**INTS6L – Integrator complex subunit 6-like, Homo sapiens**

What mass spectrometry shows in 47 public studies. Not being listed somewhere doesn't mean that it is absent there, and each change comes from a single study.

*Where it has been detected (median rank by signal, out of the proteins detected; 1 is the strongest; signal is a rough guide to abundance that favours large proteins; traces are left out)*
* colon goblet cells: #1400 of 6800 (1 study)
* NT2-D1 cells: #1800 of 4800 (1 study)
* transplanted colon organoids: #2800 of 6700 (1 study)
* D283 Med cells: #3600 of 9600 (1 study)
* U937 cells: #3100 of 7300 (1 study)
* cerebral cortex: #2700 of 5500 (1 study)
* NCI-H929 cells: #3600 of 8500 (1 study)
* CD4+ T cells: #3700 of 7700 (1 study)
* colon organoids: #3900 of 7500 (1 study)
* MCF-7 cells: #4300 of 8200 (2 studies, 4200 to 4400)
* OCI-Ly1 cells: #4400 of 7900 (1 study)
* colorectal tumor: #4900 of 10000 (1 study)
* K562 cells: #4500 of 7700 (3 studies, 1600 to 4900)
* iPSC-derived cardiomyocytes: #4100 of 6200 (3 studies, 3900 to 7400)
* induced pluripotent stem cells: #4900 of 8000 (2 studies, 4500 to 5300)
* SH-SY5Y cells: #5200 of 8700 (1 study)
* SK-N-BE(2) cells: #4800 of 7600 (1 study)
* HEK293T cells: #5100 of 8000 (4 studies, 4000 to 6100)
* iPSC-derived cardiac cells: #4700 of 6800 (1 study)
* THP-1 macrophages (Homo sapiens with Vaccinia virus): #4900 of 7200 (1 study)
* JJN-3 cells: #5400 of 8400 (1 study)
* Jurkat cells: #5200 of 7700 (1 study)
* BE(2)-C cells: #5100 of 7400 (1 study)
* SEM cells: #5400 of 8100 (1 study)
* OPM-2 cells: #5600 of 8100 (1 study)
* MM.1S cells: #5700 of 8300 (1 study)
* KCNR cells: #6000 of 8700 (1 study)

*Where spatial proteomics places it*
* nucleus: NCI-H1975 cells, NCI-H2009 cells, HEK293 cells

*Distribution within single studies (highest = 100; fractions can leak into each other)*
* LCC2 cells 100, HCC1954 cells 75, BT-549 cells 74, MCF7 cells 73, down to HCC1569 cells 44
* MDA-MB-453 cells 100, HCC2157 cells 71, BT-549 cells 68, SUM185PE cells 51, down to MDA-MB-468 cells 34
* MOLM-16 cells 100, K562 cells 54, NOMO-1 cells 43

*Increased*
* human Ff-I01 iPSCs differentiated into hepatocyte-like cells in 2D culture; day 4 of differentiation vs day 0 iPSCs: 2.8-fold (n=2)
* human Ff-I01 iPSCs differentiated into hepatocyte-like cells in 2D culture; day 7 of differentiation vs day 0 iPSCs: 2.1-fold (n=3)
* human Ff-I01 iPSCs differentiated into hepatocyte-like cells in 2D culture; day 9 of differentiation vs day 0 iPSCs: 1.7-fold (n=3)
* human Ff-I01 iPSCs differentiated into hepatocyte-like cells in 2D culture; day 11 of differentiation vs day 0 iPSCs: 2.2-fold (n=3); this study has 3 more such comparisons

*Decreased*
* human HCC827 lung adenocarcinoma cells; gefitinib-resistant HCC827/GR vs parental HCC827: quantified only in HCC827 parental (n=3)
* human HEK293 wild-type cells; hypoxia (1% O2, 1 week) vs normoxia (21% O2): 2.1-fold (n=3)
* H9 human embryonic stem cells differentiating into induced neurons by NGN2 induction; day 4 vs day 0 of neuronal differentiation: 1.4-fold (n=2)
* human iPSC-derived cells carrying doxycycline-inducible NGN2, cultured feeder-free; day 7 of neuronal induction vs undifferentiated iPSCs: quantified only in iPSC (n=3)
* human iPSC-derived cardiomyocytes; day 60 vs day 5 of maturation, cTnC D65A mutant: quantified only in D65A day 5 (n=3)
* human K562 chronic myeloid leukemia cells and their imatinib-resistant derivative ImR; imatinib-resistant ImR vs parental K562, both drug-free: 1.3-fold (n=4)

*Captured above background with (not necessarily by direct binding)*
* Strep-Tactin pull-downs from human HEK293T cell lysate; H1.2 pull-down vs empty beads: quantified only in H1.2 (n=3)
* streptavidin pull-downs of APEX2-biotinylated proteins from human HEK293T cells; lysosomal APEX2 (LAMP1) vs cytosolic APEX2 (NES): 17-fold (n=3)
* primary high-grade serous ovarian cancer cells derived from patient ascites and cultured ex vivo; 3D spheres enriched for cancer stem cells vs adherent 2D culture: 2.3-fold (n=10)

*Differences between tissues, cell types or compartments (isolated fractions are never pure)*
* Homo sapiens CD4+ T cells; nucleus vs cytosol, resting cells: 3.6-fold higher (n=3)
* laser-microdissected epithelial cells from human fallopian tube lesions and high-grade serous carcinoma; FOXJ1-positive vs FOXJ1-negative epithelium: 1.6-fold higher (n=25)

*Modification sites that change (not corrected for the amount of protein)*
* S626 phosphorylation (Q5JSJ4): human hepatocellular carcinoma cells, phosphopeptide-enriched; glucagon vs vehicle: 7.4-fold higher (n=4)